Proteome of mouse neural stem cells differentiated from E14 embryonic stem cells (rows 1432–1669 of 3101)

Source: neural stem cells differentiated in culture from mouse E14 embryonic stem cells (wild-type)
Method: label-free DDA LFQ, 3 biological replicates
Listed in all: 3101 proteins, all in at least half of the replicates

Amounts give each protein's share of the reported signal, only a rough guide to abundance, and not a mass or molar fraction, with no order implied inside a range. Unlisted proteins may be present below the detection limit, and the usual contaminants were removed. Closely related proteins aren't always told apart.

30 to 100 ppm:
Actbl2, Beta-actin-like protein 2 [Q8BFZ3]
Adi1, Acireductone dioxygenase [Q99JT9]
Adrm1, Proteasomal ubiquitin receptor ADRM1 [Q9JKV1]
Afdn, Afadin [Q9QZQ1]
Ajuba, LIM domain-containing protein ajuba [Q91XC0]
Ak1, Adenylate kinase isoenzyme 1 [Q9R0Y5]
Amotl2, Angiomotin-like protein 2 [Q8K371]
Ap1g1, AP-1 complex subunit gamma-1 [P22892]
Apeh, Acylamino-acid-releasing enzyme [Q8R146]
Aqr, RNA helicase aquarius [Q8CFQ3]
Arhgap1, Rho GTPase-activating protein 1 [Q5FWK3]
Arl8a, ADP-ribosylation factor-like protein 8A [Q8VEH3]
Arpc5l, Actin-related protein 2/3 complex subunit 5-like protein [Q9D898]
Ass1, Argininosuccinate synthase [P16460]
Atp6v1g1, V-type proton ATPase subunit G 1 [Q9CR51]
Bccip, BRCA2 and CDKN1A-interacting protein [Q9CWI3]
Bola1, BolA-like protein 1 [Q9D8S9]
Bud23, 18S rRNA (guanine-N(7))-methyltransferase [Q9CY21]
Capg, Macrophage-capping protein [P24452]
Ccdc124, Coiled-coil domain-containing protein 124 [Q9D8X2]
Ccdc86, Coiled-coil domain-containing protein 86 [Q9JJ89]
Ccnk, Cyclin-K [O88874]
Cdk2, Cyclin-dependent kinase 2 [P97377]
Cdkn2aip, CDKN2A-interacting protein [Q8BI72]
Chchd6, MICOS complex subunit Mic25 [Q91VN4]
Cope, Coatomer subunit epsilon [O89079]
Cotl1, Coactosin-like protein [Q9CQI6]
Cox6b1, Cytochrome c oxidase subunit 6B1 [P56391]
Cpne3, Copine-3 [Q8BT60]
Csnk1a1, Casein kinase I isoform alpha [Q8BK63]
Cstf1, Cleavage stimulation factor subunit 1 [Q99LC2]
Cth, Cystathionine gamma-lyase [Q8VCN5]
Cwc15, Spliceosome-associated protein CWC15 homolog [Q9JHS9]
Cyc1, Cytochrome c1, heme protein, mitochondrial [Q9D0M3]
Czib, CXXC motif containing zinc binding protein [Q8BHG2]
Dad1, Dolichyl-diphosphooligosaccharide--protein glycosyltransferase subunit DAD1 [P61804]
Dctpp1, dCTP pyrophosphatase 1 [Q9QY93]
Ddah1, N(G),N(G)-dimethylarginine dimethylaminohydrolase 1 [Q9CWS0]
Ddx24, ATP-dependent RNA helicase DDX24 [Q9ESV0]
Ddx27, Probable ATP-dependent RNA helicase DDX27 [Q921N6]
Ddx47, Probable ATP-dependent RNA helicase DDX47 [Q9CWX9]
Ddx51, ATP-dependent RNA helicase DDX51 [Q6P9R1]
Ddx55, ATP-dependent RNA helicase DDX55 [Q6ZPL9]
Denr, Density-regulated protein [Q9CQJ6]
Dhcr7, 7-dehydrocholesterol reductase [O88455]
Dhx8, ATP-dependent RNA helicase DHX8 [A2A4P0]
Dnajc2, DnaJ homolog subfamily C member 2 [P54103]
Drg2, Developmentally-regulated GTP-binding protein 2 [Q9QXB9]
Dtymk, Thymidylate kinase [P97930]
Ecpas, Proteasome adapter and scaffold protein ECM29 [Q6PDI5]
Eif2b2, Translation initiation factor eIF2B subunit beta [Q99LD9]
Elac2, Zinc phosphodiesterase ELAC protein 2 [Q80Y81]
Elp2, Elongator complex protein 2 [Q91WG4]
Epb41l2, Band 4.1-like protein 2 [O70318]
Epcam, Epithelial cell adhesion molecule [Q99JW5]
Faf1, FAS-associated factor 1 [P54731]
Fam136a, Protein FAM136A [Q9CR98]
Fbxw11, F-box/WD repeat-containing protein 11 [Q5SRY7]
Gclc, Glutamate--cysteine ligase catalytic subunit [P97494]
Gemin5, Gem-associated protein 5 [Q8BX17]
Gja1, Gap junction alpha-1 protein [P23242]
Glipr2, Golgi-associated plant pathogenesis-related protein 1 [Q9CYL5]
Glyr1, Cytokine-like nuclear factor N-PAC [Q922P9]
Gnas, Guanine nucleotide-binding protein G(s) subunit alpha isoforms XLas [Q6R0H7]
Gng2, Guanine nucleotide-binding protein G(I)/G(S)/G(O) subunit gamma-2 [P63213]
Gnpda1, Glucosamine-6-phosphate deaminase 1 [O88958]
Golph3l, Golgi phosphoprotein 3-like [Q8R088]
Gprc5c, G-protein coupled receptor family C group 5 member C [Q8K3J9]
Gpx4, Phospholipid hydroperoxide glutathione peroxidase GPX4 [O70325]
Grb2, Growth factor receptor-bound protein 2 [Q60631]
Gstm2, Glutathione S-transferase Mu 2 [P15626]
Gtf2b, Transcription initiation factor IIB [P62915]
Gtf2f2, General transcription factor IIF subunit 2 [Q8R0A0]
Guk1, Guanylate kinase [Q64520]
Hacd3, Very-long-chain (3R)-3-hydroxyacyl-CoA dehydratase 3 [Q8K2C9]
Hadhb, Trifunctional enzyme subunit beta, mitochondrial [Q99JY0]
Hao2, 2-Hydroxyacid oxidase 2 [Q9NYQ2]
Hdac6, Protein deacetylase HDAC6 [Q9Z2V5]
Hgh1, Protein HGH1 homolog [Q8C3I8]
Hmbs, Porphobilinogen deaminase [P22907]
Hmox2, Heme oxygenase 2 [O70252]
Hsbp1, Heat shock factor-binding protein 1 [Q9CQZ1]
Ide, Insulin-degrading enzyme [Q9JHR7]
Igbp1, Immunoglobulin-binding protein 1 [Q61249]
Igf2bp2, Insulin-like growth factor 2 mRNA-binding protein 2 [Q5SF07]
Ik, Protein Red [Q9Z1M8]
Ints10, Integrator complex subunit 10 [Q8K2A7]
Jmjd6, Bifunctional arginine demethylase and lysyl-hydroxylase JMJD6 [Q9ERI5]
Kif23, Kinesin-like protein KIF23 [E9Q5G3]
Krt19, Keratin, type I cytoskeletal 19 [P19001]
Lnpk, Endoplasmic reticulum junction formation protein lunapark [Q7TQ95]
Lonp1, Lon protease homolog, mitochondrial [Q8CGK3]
Lrrc40, Leucine-rich repeat-containing protein 40 [Q9CRC8]
Lrrc47, Leucine-rich repeat-containing protein 47 [Q505F5]
Lsm14b, Protein LSM14 homolog B [Q8CGC4]
Lss, Lanosterol synthase [Q8BLN5]
Ltv1, Protein LTV1 homolog [Q6NSQ7]
Luc7l2, Putative RNA-binding protein Luc7-like 2 [Q7TNC4]
M6pr, Cation-dependent mannose-6-phosphate receptor [P24668]
Mak16, Protein MAK16 homolog [Q8BGS0]
Map1lc3b, Microtubule-associated protein 1 light chain 3 beta [Q9CQV6]
Map1s, Microtubule-associated protein 1S [Q8C052]
Map4, Microtubule-associated protein 4 [P27546]
Mapk14, Mitogen-activated protein kinase 14 [P47811]
Mapk9/Mapk8/Mapk10, Mitogen-activated protein kinase 9 [Q9WTU6]
Mcrip1, Mapk-regulated corepressor-interacting protein 1 [Q3UGS4]
Mesd, LRP chaperone MESD [Q9ERE7]
Metap1, Methionine aminopeptidase 1 [Q8BP48]
Mix23, Protein MIX23 [Q8R3Q6]
Mphosph10, U3 small nucleolar ribonucleoprotein protein MPP10 [Q810V0]
Msi2, RNA-binding protein Musashi homolog 2 [Q920Q6]
Mthfd2, Bifunctional methylenetetrahydrofolate dehydrogenase/cyclohydrolase, mitochondrial [P18155]
Myo1b, Unconventional myosin-Ib [P46735]
Myo1c, Unconventional myosin-Ic [Q9WTI7]
Naa20, N-alpha-acetyltransferase 20 [P61600]
Naa25, N-alpha-acetyltransferase 25, NatB auxiliary subunit [Q8BWZ3]
Naf1, H/ACA ribonucleoprotein complex non-core subunit NAF1 [Q3UMQ8]
Napa, Alpha-soluble NSF attachment protein [Q9DB05]
Ncbp1, Nuclear cap-binding protein subunit 1 [Q3UYV9]
Ncbp2, Nuclear cap-binding protein subunit 2 [Q9CQ49]
Ncbp3, Nuclear cap-binding protein subunit 3 [Q8BZR9]
Ncln, BOS complex subunit NCLN [Q8VCM8]
Ndufb9, NADH dehydrogenase [ubiquinone] 1 beta subcomplex subunit 9 [Q9CQJ8]
Ndufv1, NADH dehydrogenase [ubiquinone] flavoprotein 1, mitochondrial [Q91YT0]
Nfyc, Nuclear transcription factor Y subunit gamma [P70353]
Nipsnap1, Protein NipSnap homolog 1 [O55125]
Nit2, Omega-amidase NIT2 [Q9JHW2]
Nle1, Notchless protein homolog 1 [Q8VEJ4]
Nmd3, 60S ribosomal export protein NMD3 [Q99L48]
Nnt, NAD(P) transhydrogenase, mitochondrial [Q61941]
Nob1, RNA-binding protein NOB1 [Q8BW10]
Nol9, Polynucleotide 5'-hydroxyl-kinase NOL9 [Q3TZX8]
Nop16, Nucleolar protein 16 [Q9CPT5]
Nsf, Vesicle-fusing ATPase [P46460]
Ogdh, 2-oxoglutarate dehydrogenase complex component E1 [Q60597]
Ogt, UDP-N-acetylglucosamine--peptide N-acetylglucosaminyltransferase 110 kDa subunit [Q8CGY8]
Orc4, Origin recognition complex subunit 4 [O88708]
Pacsin2, Protein kinase C and casein kinase substrate in neurons protein 2 [Q9WVE8]
Pak1ip1, p21-activated protein kinase-interacting protein 1 [Q9DCE5]
Pdcd10, Programmed cell death protein 10 [Q8VE70]
Pdcd11, Protein RRP5 homolog [Q6NS46]
Pdcd6ip, Programmed cell death 6-interacting protein [Q9WU78]
Pdlim7, PDZ and LIM domain protein 7 [Q3TJD7]
Pds5a, Sister chromatid cohesion protein PDS5 homolog A [Q6A026]
Pef1, Peflin [Q8BFY6]
Pgp, Glycerol-3-phosphate phosphatase [Q8CHP8]
Phax, Phosphorylated adapter RNA export protein [Q9JJT9]
Phpt1, 14 kDa phosphohistidine phosphatase [Q9DAK9]
Picalm, Phosphatidylinositol-binding clathrin assembly protein [Q7M6Y3]
Plcg2, 1-phosphatidylinositol 4,5-bisphosphate phosphodiesterase gamma-2 [Q8CIH5]
Pnn, Pinin [O35691]
Polr1c, DNA-directed RNA polymerases I and III subunit RPAC1 [P52432]
Polr2c, DNA-directed RNA polymerase II subunit RPB3 [P97760]
Polr2l, DNA-directed RNA polymerases I, II, and III subunit RPABC5 [P62876]
Ppil3, Peptidyl-prolyl cis-trans isomerase-like 3 [Q9D6L8]
Ppp1r12a, Protein phosphatase 1 regulatory subunit 12A [Q9DBR7]
Ppp4c, Serine/threonine-protein phosphatase 4 catalytic subunit [P97470]
Ppp4r2, Serine/threonine-protein phosphatase 4 regulatory subunit 2 [Q0VGB7]
Ppp6r3, Serine/threonine-protein phosphatase 6 regulatory subunit 3 [Q922D4]
Prmt5, Protein arginine N-methyltransferase 5 [Q8CIG8]
Prpf3, U4/U6 small nuclear ribonucleoprotein Prp3 [Q922U1]
Prpf38a, Pre-mRNA-splicing factor 38A [Q4FK66]
Prrc2c, Protein PRRC2C [Q3TLH4]
Prtg, Protogenin [Q2EY15]
Prune1, Exopolyphosphatase PRUNE1 [Q8BIW1]
Psme3ip1, PSME3-interacting protein [Q91WE2]
Psme4, Proteasome activator complex subunit 4 [Q5SSW2]
Ptpa, Serine/threonine-protein phosphatase 2A activator [P58389]
Ptpn23, Tyrosine-protein phosphatase non-receptor type 23 [Q6PB44]
Pum1, Pumilio homolog 1 [Q80U78]
Pxdn, Peroxidasin homolog [Q3UQ28]
Pycr3, Pyrroline-5-carboxylate reductase 3 [Q9DCC4]
Q9D937, Uncharacterized protein C11orf98 homolog
Rala, Ras-related protein Ral-A [P63321]
Rbbp5, Retinoblastoma-binding protein 5 [Q8BX09]
Rbm14, RNA-binding protein 14 [Q8C2Q3]
Rbm15, RNA-binding protein 15 [Q0VBL3]
Rbp1, Retinol-binding protein 1 [Q00915]
Rfc5, Replication factor C subunit 5 [Q9D0F6]
Rnmt, mRNA cap guanine-N(7) methyltransferase [Q9D0L8]
Rrs1, Ribosome biogenesis regulatory protein homolog [Q9CYH6]
Sart1, U4/U6.U5 tri-snRNP-associated protein 1 [Q9Z315]
Scd1, Acyl-CoA desaturase 1 [P13516]
Scfd1, Sec1 family domain-containing protein 1 [Q8BRF7]
Scpep1, Retinoid-inducible serine carboxypeptidase [Q920A5]
Sdhb, Succinate dehydrogenase [ubiquinone] iron-sulfur subunit, mitochondrial [Q9CQA3]
Sec11a, Signal peptidase complex catalytic subunit SEC11A [Q9R0P6]
Sec22b, Vesicle-trafficking protein SEC22b [O08547]
Septin6, Septin-6 [Q9R1T4]
Septin9, Septin-9 [Q80UG5]
Sh3gl1, Endophilin-A2 [Q62419]
Slc25a13, Electrogenic aspartate/glutamate antiporter SLC25A13, mitochondrial [Q9QXX4]
Smarcad1, SWI/SNF-related matrix-associated actin-dependent regulator of chromatin subfamily A containing DEAD/H box 1 [Q04692]
Smarcb1, SWI/SNF-related matrix-associated actin-dependent regulator of chromatin subfamily B member 1 [Q9Z0H3]
Smarcd1, SWI/SNF-related matrix-associated actin-dependent regulator of chromatin subfamily D member 1 [Q61466]
Smchd1, Structural maintenance of chromosomes flexible hinge domain-containing protein 1 [Q6P5D8]
Snx3, Sorting nexin-3 [O70492]
Son, Protein SON [Q9QX47]
Sra1, Steroid receptor RNA activator 1 [Q80VJ2]
Srp68, Signal recognition particle subunit SRP68 [Q8BMA6]
Srp9, Signal recognition particle 9 kDa protein [P49962]
Ssu72, RNA polymerase II subunit A C-terminal domain phosphatase SSU72 [Q9CY97]
Stx12, Syntaxin-12 [Q9ER00]
Suclg1, Succinate--CoA ligase [ADP/GDP-forming] subunit alpha, mitochondrial [Q9WUM5]
Supt6h, Transcription elongation factor SPT6 [Q62383]
Tagln, Transgelin [P37804]
Tbc1d15, TBC1 domain family member 15 [Q9CXF4]
Tfrc, Transferrin receptor protein 1 [Q62351]
Tiprl, TIP41-like protein [Q8BH58]
Tm9sf2, Transmembrane 9 superfamily member 2 [P58021]
Tma16, Translation machinery-associated protein 16 [Q9CR02]
Tmco1, Calcium load-activated calcium channel [Q921L3]
Tra2a, Transformer-2 protein homolog alpha [Q6PFR5]
Trap1, Heat shock protein 75 kDa, mitochondrial [Q9CQN1]
Twf2, Twinfilin-2 [Q9Z0P5]
Txlna, Alpha-taxilin [Q6PAM1]
Ube2g1, Ubiquitin-conjugating enzyme E2 G1 [P62254]
Ube2s, Ubiquitin-conjugating enzyme E2 S [Q921J4]
Ube4b, Ubiquitin conjugation factor E4 B [Q9ES00]
Ublcp1, Ubiquitin-like domain-containing CTD phosphatase 1 [Q8BGR9]
Ubqln4, Ubiquilin-4 [Q99NB8]
Ugdh, UDP-glucose 6-dehydrogenase [O70475]
Upp1, Uridine phosphorylase 1 [P52624]
Uqcrfs1, Cytochrome b-c1 complex subunit Rieske, mitochondrial [Q9CR68]
Usp15, Ubiquitin carboxyl-terminal hydrolase 15 [Q8R5H1]
Usp47, Ubiquitin carboxyl-terminal hydrolase 47 [Q8BY87]
Utp6, U3 small nucleolar RNA-associated protein 6 homolog [Q8VCY6]
Vat1, Synaptic vesicle membrane protein VAT-1 homolog [Q62465]
Vps29, Vacuolar protein sorting-associated protein 29 [Q9QZ88]
Wdr11, WD repeat-containing protein 11 [Q8K1X1]
Wdr43, WD repeat-containing protein 43 [Q6ZQL4]
Wdr5, WD repeat-containing protein 5 [P61965]
Wdr6, tRNA (34-2'-O)-methyltransferase regulator WDR6 [Q99ME2]
Xrcc5, X-ray repair cross-complementing protein 5 [P27641]
Yars2, Tyrosine--tRNA ligase, mitochondrial [Q8BYL4]
Ykt6, Synaptobrevin homolog YKT6 [Q9CQW1]
Ythdc1, YTH domain-containing protein 1 [E9Q5K9]
Znf622, Cytoplasmic 60S subunit biogenesis factor ZNF622 [Q91VY9]